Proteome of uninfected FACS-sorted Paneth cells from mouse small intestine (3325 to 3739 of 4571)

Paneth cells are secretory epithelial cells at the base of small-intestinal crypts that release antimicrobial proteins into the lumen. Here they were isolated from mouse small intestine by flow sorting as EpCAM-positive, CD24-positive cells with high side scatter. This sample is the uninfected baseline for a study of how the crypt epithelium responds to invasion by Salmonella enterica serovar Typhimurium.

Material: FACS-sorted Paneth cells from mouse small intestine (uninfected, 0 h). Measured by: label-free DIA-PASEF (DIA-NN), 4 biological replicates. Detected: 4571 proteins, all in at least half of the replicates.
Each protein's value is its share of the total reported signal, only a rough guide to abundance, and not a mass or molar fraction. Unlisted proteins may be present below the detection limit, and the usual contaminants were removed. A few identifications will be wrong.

  Plekha7 (Pleckstrin homology domain-containing family A member 7)	18 ppm
  Mrpl2 (Large ribosomal subunit protein uL2m)	18 ppm
  Srd5a3 (Polyprenal reductase)	18 ppm
  Lzic (Protein LZIC)	18 ppm
  Ube3c (Ubiquitin-protein ligase E3C)	18 ppm
  Pick1 (PRKCA-binding protein)	18 ppm
  Vcpip1 (Deubiquitinating protein VCPIP1)	18 ppm
  Clmn (Calmin)	18 ppm
  Chid1 (Chitinase domain-containing protein 1)	18 ppm
  Foxp4 (Forkhead box protein P4)	18 ppm
  Smarcc1 (SWI/SNF complex subunit SMARCC1)	18 ppm
  Ralgapb (Ral GTPase-activating protein subunit beta)	18 ppm
  Camk1d (Calcium/calmodulin-dependent protein kinase type 1D)	18 ppm
  Epm2aip1 (EPM2A-interacting protein 1)	18 ppm
  Mrpl9 (Large ribosomal subunit protein bL9m)	18 ppm
  Gtf3c5 (General transcription factor 3C polypeptide 5)	18 ppm
  Wdr18 (WD repeat-containing protein 18)	17 ppm
  Carnmt1 (Carnosine N-methyltransferase)	17 ppm
  Fkbp5 (Peptidyl-prolyl cis-trans isomerase FKBP5)	17 ppm
  Traf4 (TNF receptor-associated factor 4)	17 ppm
  Stk4 (Serine/threonine-protein kinase 4)	17 ppm
  Acox3 (Peroxisomal acyl-coenzyme A oxidase 3)	17 ppm
  Dmbt1 (Scavenger receptor cysteine-rich domain-containing protein DMBT1)	17 ppm
  Tyw1 (S-adenosyl-L-methionine-dependent tRNA 4-demethylwyosine synthase TYW1)	17 ppm
  Gaa (Lysosomal alpha-glucosidase)	17 ppm
  Emg1 (Ribosomal RNA small subunit methyltransferase NEP1)	17 ppm
  Synrg (Synergin gamma)	17 ppm
  Rrm1 (Ribonucleoside-diphosphate reductase large subunit)	17 ppm
  Mrpl22 (Large ribosomal subunit protein uL22m)	17 ppm
  Snx27 (Sorting nexin-27)	17 ppm
  Pex5 (Peroxisomal targeting signal 1 receptor)	17 ppm
  Strn4 (Striatin-4)	17 ppm
  Trappc2l (Trafficking protein particle complex subunit 2-like protein)	17 ppm
  Clcn3 (H(+)/Cl(-) exchange transporter 3)	17 ppm
  Timm29 (Mitochondrial import inner membrane translocase subunit Tim29)	17 ppm
  Tmem209 (Transmembrane protein 209)	17 ppm
  Tecpr1 (Tectonin beta-propeller repeat-containing protein 1)	17 ppm
  Zc3h4 (Zinc finger CCCH domain-containing protein 4)	17 ppm
  Dennd2d (DENN domain-containing protein 2D)	17 ppm
  Fahd2a (Oxaloacetate tautomerase Fahd2a, mitochondrial)	17 ppm
  Rap1gap2 (Rap1 GTPase-activating protein 2)	17 ppm
  Papss2 (Bifunctional 3'-phosphoadenosine 5'-phosphosulfate synthase 2)	17 ppm
  Mrpl46 (Large ribosomal subunit protein mL46)	17 ppm
  Usp24 (Ubiquitin carboxyl-terminal hydrolase 24)	17 ppm
  Gemin5 (Gem-associated protein 5)	17 ppm
  Smug1 (Single-strand selective monofunctional uracil DNA glycosylase)	17 ppm
  Sco2 (Protein SCO2 homolog, mitochondrial)	17 ppm
  Ptdss1 (Phosphatidylserine synthase 1)	17 ppm
  Slc44a1 (Choline transporter-like protein 1)	17 ppm
  Mettl1 (tRNA (guanine-N(7)-)-methyltransferase)	17 ppm
  Serinc3 (Serine incorporator 3)	17 ppm
  P06330 (Ig heavy chain V region AC38 205.12)	17 ppm
  Fmr1 (Fragile X messenger ribonucleoprotein 1)	17 ppm
  Eci2 (Enoyl-CoA delta isomerase 2)	17 ppm
  Hddc2 (5'-deoxynucleotidase HDDC2)	17 ppm
  Tbl3 (Transducin beta-like protein 3)	17 ppm
  Abcb8 (Mitochondrial potassium channel ATP-binding subunit)	17 ppm
  Cdc16 (Cell division cycle protein 16 homolog)	17 ppm
  Xrn1 (5'-3' exoribonuclease 1)	17 ppm
  Pcid2 (PCI domain-containing protein 2)	17 ppm
  Arsb (Arylsulfatase B)	17 ppm
  Slfn9 (Schlafen family member 9)	17 ppm
  Mrps11 (Small ribosomal subunit protein uS11m)	17 ppm
  Mapkapk2 (MAP kinase-activated protein kinase 2)	17 ppm
  Tspan31 (Tetraspanin-31)	17 ppm
  Tbc1d17 (TBC1 domain family member 17)	17 ppm
  Snx15 (Sorting nexin-15)	17 ppm
  Cox16 (Cytochrome c oxidase assembly protein COX16 homolog, mitochondrial)	17 ppm
  Anks1a (Ankyrin repeat and SAM domain-containing protein 1A)	17 ppm
  Dpyd (Dihydropyrimidine dehydrogenase [NADP(+)])	17 ppm
  Fam83h (Protein FAM83H)	17 ppm
  Nherf2 (Na(+)/H(+) exchange regulatory cofactor NHE-RF2)	17 ppm
  Fam91a1 (Protein FAM91A1)	17 ppm
  Hltf (Helicase-like transcription factor)	17 ppm
  Mrpl13 (Large ribosomal subunit protein uL13m)	17 ppm
  Gata4 (Transcription factor GATA-4)	17 ppm
  Nup37 (Nucleoporin Nup37)	17 ppm
  Nfx1 (Transcriptional repressor NF-X1)	17 ppm
  Afg2a (ATPase family gene 2 protein homolog A)	17 ppm
  Mrpl28 (Large ribosomal subunit protein bL28m)	17 ppm
  Mrps17 (Small ribosomal subunit protein uS17m)	17 ppm
  Syk (Tyrosine-protein kinase SYK)	17 ppm
  Nop10 (H/ACA ribonucleoprotein complex subunit 3)	17 ppm
  Stat2 (Signal transducer and activator of transcription 2)	17 ppm
  Brd3 (Bromodomain-containing protein 3)	17 ppm
  Fbxo6 (F-box only protein 6)	17 ppm
  Svip (Small VCP/p97-interacting protein)	17 ppm
  Bckdk (Branched-chain alpha-ketoacid dehydrogenase kinase)	17 ppm
  Stx16 (Syntaxin-16)	17 ppm
  Rps6kb1 (Ribosomal protein S6 kinase beta-1)	17 ppm
  Abhd17b (Alpha/beta hydrolase domain-containing protein 17B)	17 ppm
  Eed (Polycomb protein EED)	17 ppm
  Noc2l (Nucleolar complex protein 2 homolog)	17 ppm
  Apobec3 (DNA dC->dU-editing enzyme APOBEC-3)	17 ppm
  Erc1 (ELKS/Rab6-interacting/CAST family member 1)	17 ppm
  Bmp2k (BMP-2-inducible protein kinase)	17 ppm
  Htt (Huntingtin)	17 ppm
  Kif13a (Kinesin-like protein KIF13A)	17 ppm
  Atrx (Transcriptional regulator ATRX)	17 ppm
  Gyg1 (Glycogenin-1)	16 ppm
  Znf593 (Zinc finger protein 593)	16 ppm
  Mtus1 (Microtubule-associated tumor suppressor 1 homolog)	16 ppm
  Vma12 (Vacuolar ATPase assembly protein VMA12)	16 ppm
  Casc3 (Protein CASC3)	16 ppm
  Gid8 (Glucose-induced degradation protein 8 homolog)	16 ppm
  Pigb (GPI alpha-1,2-mannosyltransferase 3)	16 ppm
  Uck2 (Uridine-cytidine kinase 2)	16 ppm
  Ptprn2 (Receptor-type tyrosine-protein phosphatase N2)	16 ppm
  Akap10 (A-kinase anchor protein 10, mitochondrial)	16 ppm
  Gsta3 (Glutathione S-transferase A3)	16 ppm
  Pnpt1 (Polyribonucleotide nucleotidyltransferase 1, mitochondrial)	16 ppm
  Rnf7 (RING-box protein 2)	16 ppm
  Mrpl3 (Large ribosomal subunit protein uL3m)	16 ppm
  Ccdc22 (Coiled-coil domain-containing protein 22)	16 ppm
  Shroom3 (Protein Shroom3)	16 ppm
  Avl9 (Late secretory pathway protein AVL9 homolog)	16 ppm
  Mrpl50 (Large ribosomal subunit protein mL50)	16 ppm
  Wdr59 (GATOR2 complex protein WDR59)	16 ppm
  Snrpf (Small nuclear ribonucleoprotein F)	16 ppm
  Rbm5 (RNA-binding protein 5)	16 ppm
  Mta1 (Metastasis-associated protein MTA1)	16 ppm
  Mrps18b (Small ribosomal subunit protein mS40)	16 ppm
  Tfip11 (Tuftelin-interacting protein 11)	16 ppm
  Tmem41a (Transmembrane protein 41A)	16 ppm
  Trim32 (E3 ubiquitin-protein ligase TRIM32)	16 ppm
  Rbbp6 (E3 ubiquitin-protein ligase RBBP6)	16 ppm
  Arrb1 (Beta-arrestin-1)	16 ppm
  Atp13a3 (Polyamine-transporting ATPase 13A3)	16 ppm
  Limd1 (LIM domain-containing protein 1)	16 ppm
  Herc4 (Probable E3 ubiquitin-protein ligase HERC4)	16 ppm
  Zc3h14 (Zinc finger CCCH domain-containing protein 14)	16 ppm
  Coq7 (NADPH-dependent 3-demethoxyubiquinone 3-hydroxylase, mitochondrial)	16 ppm
  Ddx47 (Probable ATP-dependent RNA helicase DDX47)	16 ppm
  Alg13 (UDP-N-acetylglucosamine transferase subunit ALG13)	16 ppm
  Pomt2 (Protein O-mannosyl-transferase 2)	16 ppm
  Dohh (Deoxyhypusine hydroxylase)	16 ppm
  Rpap3 (RNA polymerase II-associated protein 3)	16 ppm
  Nmd3 (60S ribosomal export protein NMD3)	16 ppm
  Impa2 (Inositol monophosphatase 2)	16 ppm
  Trappc11 (Trafficking protein particle complex subunit 11)	16 ppm
  Gabpa (GA-binding protein alpha chain)	16 ppm
  Trim31 (E3 ubiquitin-protein ligase TRIM31)	16 ppm
  Tradd (Tumor necrosis factor receptor type 1-associated DEATH domain protein)	16 ppm
  Fundc2 (FUN14 domain-containing protein 2)	16 ppm
  Saraf (Store-operated calcium entry-associated regulatory factor)	16 ppm
  Pdp2 ([Pyruvate dehydrogenase [acetyl-transferring]]-phosphatase 2, mitochondrial)	16 ppm
  Ubr1 (E3 ubiquitin-protein ligase UBR1)	16 ppm
  Coq3 (Ubiquinone biosynthesis O-methyltransferase, mitochondrial)	16 ppm
  Ctr9 (RNA polymerase-associated protein CTR9 homolog)	16 ppm
  Rft1 (Man(5)GlcNAc(2)-PP-dolichol translocation protein RFT1)	16 ppm
  Ap1m1 (AP-1 complex subunit mu-1)	16 ppm
  Lgals3 (Galectin-3)	16 ppm
  Dmap1 (DNA methyltransferase 1-associated protein 1)	16 ppm
  Cyb5r1 (NADH-cytochrome b5 reductase 1)	16 ppm
  Pofut2 (GDP-fucose protein O-fucosyltransferase 2)	16 ppm
  Cd74 (H-2 class II histocompatibility antigen gamma chain)	16 ppm
  Sdad1 (Protein SDA1 homolog)	16 ppm
  Dnajc21 (DnaJ homolog subfamily C member 21)	16 ppm
  Irgq (Immunity-related GTPase family Q protein)	16 ppm
  Mcur1 (Mitochondrial calcium uniporter regulator 1)	16 ppm
  Gal3st2 (Galactose-3-O-sulfotransferase 2)	16 ppm
  Tmem59 (Transmembrane protein 59)	16 ppm
  Pxk (PX domain-containing protein kinase-like protein)	16 ppm
  Clp1 (Polyribonucleotide 5'-hydroxyl-kinase Clp1)	16 ppm
  Rrp15 (RRP15-like protein)	16 ppm
  Ifrd1 (Interferon-related developmental regulator 1)	16 ppm
  Atp8a1 (Phospholipid-transporting ATPase IA)	16 ppm
  Hsd11b2 (11-beta-hydroxysteroid dehydrogenase type 2)	16 ppm
  Nek9 (Serine/threonine-protein kinase Nek9)	16 ppm
  Parp9 (Protein mono-ADP-ribosyltransferase PARP9)	16 ppm
  Ankrd22 (Ankyrin repeat domain-containing protein 22)	16 ppm
  Mgat2 (Alpha-1,6-mannosyl-glycoprotein 2-beta-N-acetylglucosaminyltransferase)	16 ppm
  Gtf3c2 (General transcription factor 3C polypeptide 2)	16 ppm
  Tamm41 (Phosphatidate cytidylyltransferase, mitochondrial)	15 ppm
  Ppp2r5c (Serine/threonine-protein phosphatase 2A 56 kDa regulatory subunit gamma isoform)	15 ppm
  Mrpl11 (Large ribosomal subunit protein uL11m)	15 ppm
  Plcl2 (Inactive phospholipase C-like protein 2)	15 ppm
  Coro2a (Coronin-2A)	15 ppm
  Arl3 (ADP-ribosylation factor-like protein 3)	15 ppm
  Tyk2 (Non-receptor tyrosine-protein kinase TYK2)	15 ppm
  Trappc12 (Trafficking protein particle complex subunit 12)	15 ppm
  Wwox (WW domain-containing oxidoreductase)	15 ppm
  Hdac6 (Protein deacetylase HDAC6)	15 ppm
  Csnk1g3 (Casein kinase I isoform gamma-3)	15 ppm
  Plbd1 (Phospholipase B-like 1)	15 ppm
  Trim14 (Tripartite motif-containing protein 14)	15 ppm
  Ccdc90b (Coiled-coil domain-containing protein 90B, mitochondrial)	15 ppm
  Maz (Myc-associated zinc finger protein)	15 ppm
  Txndc11 (Thioredoxin domain-containing protein 11)	15 ppm
  Nkrf (NF-kappa-B-repressing factor)	15 ppm
  Pik3r4 (Phosphoinositide 3-kinase regulatory subunit 4)	15 ppm
  Tmem70 (Transmembrane protein 70, mitochondrial)	15 ppm
  Dhx30 (ATP-dependent RNA helicase DHX30)	15 ppm
  Ddx24 (ATP-dependent RNA helicase DDX24)	15 ppm
  Agk (Acylglycerol kinase, mitochondrial)	15 ppm
  Rnft1 (E3 ubiquitin-protein ligase RNFT1)	15 ppm
  Tmem126a (Transmembrane protein 126A)	15 ppm
  S100a16 (Protein S100-A16)	15 ppm
  Clpb (Mitochondrial disaggregase)	15 ppm
  Stxbp1 (Syntaxin-binding protein 1)	15 ppm
  Rnf25 (E3 ubiquitin-protein ligase RNF25)	15 ppm
  Cpsf4 (Cleavage and polyadenylation specificity factor subunit 4)	15 ppm
  Sirt5 (NAD-dependent protein deacylase sirtuin-5, mitochondrial)	15 ppm
  Pkn1 (Serine/threonine-protein kinase N1)	15 ppm
  Arhgap12 (Rho GTPase-activating protein 12)	15 ppm
  Sppl2a (Signal peptide peptidase-like 2A)	15 ppm
  Vps13a (Intermembrane lipid transfer protein VPS13A)	15 ppm
  Sumf1 (Formylglycine-generating enzyme)	15 ppm
  Mrps26 (Small ribosomal subunit protein mS26)	15 ppm
  Ube2q1 (Ubiquitin-conjugating enzyme E2 Q1)	15 ppm
  Pold1 (DNA polymerase delta catalytic subunit)	15 ppm
  Abhd16a (Phosphatidylserine lipase ABHD16A)	15 ppm
  Coa7 (Cytochrome c oxidase assembly factor 7)	15 ppm
  Slc9a8 (Sodium/hydrogen exchanger 8)	15 ppm
  Fdft1 (Squalene synthase)	15 ppm
  Agmat (Guanidino acid hydrolase, mitochondrial)	15 ppm
  Polr2i (DNA-directed RNA polymerase II subunit RPB9)	15 ppm
  Maco1 (Macoilin)	15 ppm
  Poglut1 (Protein O-glucosyltransferase 1)	15 ppm
  Wdr75 (WD repeat-containing protein 75)	15 ppm
  Mrpl40 (Large ribosomal subunit protein mL40)	15 ppm
  Ppat (Amidophosphoribosyltransferase)	15 ppm
  Ints14 (Integrator complex subunit 14)	15 ppm
  Exoc3 (Exocyst complex component 3)	15 ppm
  Ints2 (Integrator complex subunit 2)	15 ppm
  Mrps30 (Large ribosomal subunit protein mL65)	15 ppm
  Slc4a7 (Sodium bicarbonate cotransporter 3)	15 ppm
  Mrps2 (Small ribosomal subunit protein uS2m)	15 ppm
  Mafk (Transcription factor MafK)	15 ppm
  Toe1 (Target of EGR1 protein 1)	15 ppm
  Ltn1 (E3 ubiquitin-protein ligase listerin)	15 ppm
  Usp19 (Ubiquitin carboxyl-terminal hydrolase 19)	15 ppm
  Tcf12 (Transcription factor 12)	15 ppm
  Sytl4 (Synaptotagmin-like protein 4)	15 ppm
  Rnaset2a/Rnaset2b (Ribonuclease T2-A)	15 ppm
  Tp53bp1 (TP53-binding protein 1)	15 ppm
  Ptprk (Receptor-type tyrosine-protein phosphatase kappa)	15 ppm
  Znf22 (Zinc finger protein 22)	15 ppm
  Rprd2 (Regulation of nuclear pre-mRNA domain-containing protein 2)	15 ppm
  Mrpl4 (Large ribosomal subunit protein uL4m)	15 ppm
  Zng1 (Zinc-regulated GTPase metalloprotein activator 1)	15 ppm
  Rmc1 (Regulator of MON1-CCZ1 complex)	15 ppm
  Vgll4 (Transcription cofactor vestigial-like protein 4)	15 ppm
  Wwp2 (NEDD4-like E3 ubiquitin-protein ligase WWP2)	15 ppm
  Luzp1 (Leucine zipper protein 1)	15 ppm
  Golm2 (Protein GOLM2)	15 ppm
  Lyrm4 (LYR motif-containing protein 4)	15 ppm
  Nol11 (Nucleolar protein 11)	15 ppm
  Mrpl47 (Large ribosomal subunit protein uL29m)	15 ppm
  Mbd3 (Methyl-CpG-binding domain protein 3)	15 ppm
  Msmo1 (Methylsterol monooxygenase 1)	15 ppm
  Usp48 (Ubiquitin carboxyl-terminal hydrolase 48)	15 ppm
  Bcar3 (Breast cancer anti-estrogen resistance protein 3 homolog)	15 ppm
  Sdr39u1 (Epimerase family protein SDR39U1)	15 ppm
  Mcrip1 (Mapk-regulated corepressor-interacting protein 1)	15 ppm
  Reep4 (Receptor expression-enhancing protein 4)	15 ppm
  Ankzf1 (tRNA endonuclease ANKZF1)	15 ppm
  Ubac2 (Ubiquitin-associated domain-containing protein 2)	15 ppm
  Gata6 (Transcription factor GATA-6)	15 ppm
  Maob (Amine oxidase [flavin-containing] B)	14 ppm
  Vav1 (Proto-oncogene vav)	14 ppm
  Otud4 (OTU domain-containing protein 4)	14 ppm
  Mettl13 (eEF1A lysine and N-terminal methyltransferase)	14 ppm
  Cetn2 (Centrin-2)	14 ppm
  Pi4ka (Phosphatidylinositol 4-kinase alpha)	14 ppm
  Nhsl1 (NHS-like protein 1)	14 ppm
  Imp3 (U3 small nucleolar ribonucleoprotein protein IMP3)	14 ppm
  Smad1 (Mothers against decapentaplegic homolog 1)	14 ppm
  Gvin1 (Interferon-induced very large GTPase 1)	14 ppm
  Hmgcs2 (Hydroxymethylglutaryl-CoA synthase, mitochondrial)	14 ppm
  Ncapd2 (Condensin complex subunit 1)	14 ppm
  Eepd1 (Endonuclease/exonuclease/phosphatase family domain-containing protein 1)	14 ppm
  Aldh1a1 (Aldehyde dehydrogenase 1A1)	14 ppm
  Eef2k (Eukaryotic elongation factor 2 kinase)	14 ppm
  Ppwd1 (Peptidylprolyl isomerase domain and WD repeat-containing protein 1)	14 ppm
  Gramd2b (GRAM domain-containing protein 2B)	14 ppm
  Gpt2 (Alanine aminotransferase 2)	14 ppm
  Vps33b (Vacuolar protein sorting-associated protein 33B)	14 ppm
  Utp14a (U3 small nucleolar RNA-associated protein 14 homolog A)	14 ppm
  Apoa1 (Apolipoprotein A-I)	14 ppm
  Dcaf13 (DDB1- and CUL4-associated factor 13)	14 ppm
  Rnf40 (E3 ubiquitin-protein ligase BRE1B)	14 ppm
  Ddx54 (ATP-dependent RNA helicase DDX54)	14 ppm
  Afg1l (AFG1-like ATPase)	14 ppm
  Gsdme (Gasdermin-E)	14 ppm
  Ss18 (Protein SSXT)	14 ppm
  Znf512 (Zinc finger protein 512)	14 ppm
  Cldn15 (Claudin-15)	14 ppm
  Smim20 (Small integral membrane protein 20)	14 ppm
  Vps4a (Vacuolar protein sorting-associated protein 4A)	14 ppm
  Mff (Mitochondrial fission factor)	14 ppm
  Ppp3cb (Serine/threonine-protein phosphatase 2B catalytic subunit beta isoform)	14 ppm
  Foxp1 (Forkhead box protein P1)	14 ppm
  Sfswap (Splicing factor, suppressor of white-apricot homolog)	14 ppm
  Tex264 (Testis-expressed protein 264 homolog)	14 ppm
  Crat (Carnitine O-acetyltransferase)	14 ppm
  Sdcbp2 (Syntenin-2)	14 ppm
  Sco1 (Protein SCO1 homolog, mitochondrial)	14 ppm
  Mrps9 (Small ribosomal subunit protein uS9m)	14 ppm
  Nelfe (Negative elongation factor E)	14 ppm
  Pbld1 (Phenazine biosynthesis-like domain-containing protein 1)	14 ppm
  Armc6 (Armadillo repeat-containing protein 6)	14 ppm
  Ranbp9 (Ran-binding protein 9)	14 ppm
  Nfic (Nuclear factor 1 C-type)	14 ppm
  Itpkc (Inositol-trisphosphate 3-kinase C)	14 ppm
  Cox7a1 (Cytochrome c oxidase subunit 7A1, mitochondrial)	14 ppm
  Nudt8 (Mitochondrial coenzyme A diphosphatase NUDT8)	14 ppm
  Mrps16 (Small ribosomal subunit protein bS16m)	14 ppm
  C2cd5 (C2 domain-containing protein 5)	14 ppm
  Bacc1 (BPTF-associated chromatin complex component 1)	14 ppm
  Mical1 ([F-actin]-monooxygenase MICAL1)	14 ppm
  Dcaf11 (DDB1- and CUL4-associated factor 11)	14 ppm
  Cyp2b9 (Cytochrome P450 2B9)	14 ppm
  Klf5 (Krueppel-like factor 5)	14 ppm
  Slc4a2 (Anion exchange protein 2)	14 ppm
  Sik3 (Serine/threonine-protein kinase SIK3)	14 ppm
  Ddx20 (Probable ATP-dependent RNA helicase DDX20)	14 ppm
  Nectin2 (Nectin-2)	14 ppm
  Mtif2 (Translation initiation factor IF-2, mitochondrial)	14 ppm
  Ckap4 (Cytoskeleton-associated protein 4)	14 ppm
  Ccdc51 (Mitochondrial potassium channel)	14 ppm
  Lpgat1 (Acyl-CoA:lysophosphatidylglycerol acyltransferase 1)	14 ppm
  Fads2 (Acyl-CoA 6-desaturase)	14 ppm
  Cnot10 (CCR4-NOT transcription complex subunit 10)	14 ppm
  Slc25a4 (ADP/ATP translocase 1)	14 ppm
  Unc119b (Protein unc-119 homolog B)	14 ppm
  Sowahc (Ankyrin repeat domain-containing protein SOWAHC)	14 ppm
  Ndufaf7 (Protein arginine methyltransferase NDUFAF7, mitochondrial)	14 ppm
  Zdhhc20 (Palmitoyltransferase ZDHHC20)	14 ppm
  Plekha1 (Pleckstrin homology domain-containing family A member 1)	14 ppm
  Golim4 (Golgi integral membrane protein 4)	14 ppm
  Niban1 (Protein Niban 1)	14 ppm
  Casz1 (Zinc finger protein castor homolog 1)	14 ppm
  Tom1l2 (TOM1-like protein 2)	14 ppm
  Mrpl17 (Large ribosomal subunit protein bL17m)	14 ppm
  Edc3 (Enhancer of mRNA-decapping protein 3)	14 ppm
  Itga3 (Integrin alpha-3)	14 ppm
  Rtn4ip1 (NAD(P)H oxidoreductase RTN4IP1, mitochondrial)	14 ppm
  Pla2g4a (Cytosolic phospholipase A2)	14 ppm
  Aaas (Aladin)	14 ppm
  Dhrs13 (Dehydrogenase/reductase SDR family member 13)	14 ppm
  Qtrt2 (Queuine tRNA-ribosyltransferase accessory subunit 2)	14 ppm
  Tac1 (Protachykinin-1)	14 ppm
  Brd2 (Bromodomain-containing protein 2)	14 ppm
  Akt2 (RAC-beta serine/threonine-protein kinase)	14 ppm
  Mrpl48 (Large ribosomal subunit protein mL48)	14 ppm
  Imp4 (U3 small nucleolar ribonucleoprotein protein IMP4)	14 ppm
  Gnl3l (Guanine nucleotide-binding protein-like 3-like protein)	14 ppm
  Tmem43 (Transmembrane protein 43)	14 ppm
  Rdh10 (Retinol dehydrogenase 10)	14 ppm
  Wars2 (Tryptophan--tRNA ligase, mitochondrial)	13 ppm
  Ankrd28 (Serine/threonine-protein phosphatase 6 regulatory ankyrin repeat subunit A)	13 ppm
  Afp (Alpha-fetoprotein)	13 ppm
  Parl (Presenilin-associated rhomboid-like protein, mitochondrial)	13 ppm
  Fam76b (Protein FAM76B)	13 ppm
  Znf830 (Zinc finger protein 830)	13 ppm
  Arhgap17 (Rho GTPase-activating protein 17)	13 ppm
  Dcaf1 (DDB1- and CUL4-associated factor 1)	13 ppm
  Wnk1 (Serine/threonine-protein kinase WNK1)	13 ppm
  Clic6 (Chloride intracellular channel protein 6)	13 ppm
  Heatr3 (HEAT repeat-containing protein 3)	13 ppm
  Pisd (Phosphatidylserine decarboxylase proenzyme, mitochondrial)	13 ppm
  Ppm1h (Protein phosphatase 1H)	13 ppm
  Coq5 (2-methoxy-6-polyprenyl-1,4-benzoquinol methylase, mitochondrial)	13 ppm
  Coq8a (Atypical kinase COQ8A, mitochondrial)	13 ppm
  Mfn2 (Mitofusin-2)	13 ppm
  Ddx50 (ATP-dependent RNA helicase DDX50)	13 ppm
  Abhd6 (Monoacylglycerol lipase ABHD6)	13 ppm
  Strip1 (Striatin-interacting protein 1)	13 ppm
  Acap2 (Arf-GAP with coiled-coil, ANK repeat and PH domain-containing protein 2)	13 ppm
  Dtx3l (E3 ubiquitin-protein ligase DTX3L)	13 ppm
  Noc3l (Nucleolar complex protein 3 homolog)	13 ppm
  Mettl9 (Protein-L-histidine N-pros-methyltransferase)	13 ppm
  Arid1b (AT-rich interactive domain-containing protein 1B)	13 ppm
  P2rx4 (P2X purinoceptor 4)	13 ppm
  Cdhr5 (Cadherin-related family member 5)	13 ppm
  Nol6 (Nucleolar protein 6)	13 ppm
  Cdc23 (Cell division cycle protein 23 homolog)	13 ppm
  Pelp1 (Proline-, glutamic acid- and leucine-rich protein 1)	13 ppm
  Rbck1 (RanBP-type and C3HC4-type zinc finger-containing protein 1)	13 ppm
  Ints5 (Integrator complex subunit 5)	13 ppm
  Tbc1d4 (TBC1 domain family member 4)	13 ppm
  Htatip2 (Protein HTATIP2)	13 ppm
  Qrsl1 (Glutamyl-tRNA(Gln) amidotransferase subunit A, mitochondrial)	13 ppm
  Dtymk (Thymidylate kinase)	13 ppm
  Sqle (Squalene monooxygenase)	13 ppm
  Ndufaf1 (Complex I intermediate-associated protein 30, mitochondrial)	13 ppm
  St3gal6 (Type 2 lactosamine alpha-2,3-sialyltransferase)	13 ppm
  Rnf121 (E3 ubiquitin ligase Rnf121)	13 ppm
  Snap47 (Synaptosomal-associated protein 47)	13 ppm
  Mtfr1l (Mitochondrial fission regulator 1-like)	13 ppm
  Cd44 (CD44 antigen)	13 ppm
  Zyx (Zyxin)	13 ppm
  Pard6b (Partitioning defective 6 homolog beta)	13 ppm
  Slu7 (Pre-mRNA-splicing factor SLU7)	13 ppm
  Sfr1 (Swi5-dependent recombination DNA repair protein 1 homolog)	13 ppm
  Slc12a7 (Solute carrier family 12 member 7)	13 ppm
  Med16 (Mediator of RNA polymerase II transcription subunit 16)	13 ppm
  Psen1 (Presenilin-1)	13 ppm
  Ptges2 (Prostaglandin E synthase 2)	13 ppm
  Grsf1 (G-rich sequence factor 1)	13 ppm
  Heatr5b (HEAT repeat-containing protein 5B)	13 ppm
  Ubqln2 (Ubiquilin-2)	13 ppm
  Ercc3 (General transcription and DNA repair factor IIH helicase/translocase subunit XPB)	13 ppm
  Tmem223 (Transmembrane protein 223)	13 ppm
  Elp5 (Elongator complex protein 5)	13 ppm
  Hgh1 (Protein HGH1 homolog)	13 ppm
  Psmg3 (Proteasome assembly chaperone 3)	13 ppm
  Rabgef1 (Rab5 GDP/GTP exchange factor)	13 ppm
  Timmdc1 (Complex I assembly factor TIMMDC1, mitochondrial)	13 ppm
  Ptpn23 (Tyrosine-protein phosphatase non-receptor type 23)	13 ppm
  Tmem260 (Protein O-mannosyl-transferase TMEM260)	13 ppm
  Scamp5 (Secretory carrier-associated membrane protein 5)	13 ppm
  Mre11 (Double-strand break repair protein MRE11)	13 ppm
  Taco1 (Translational activator of cytochrome c oxidase 1)	13 ppm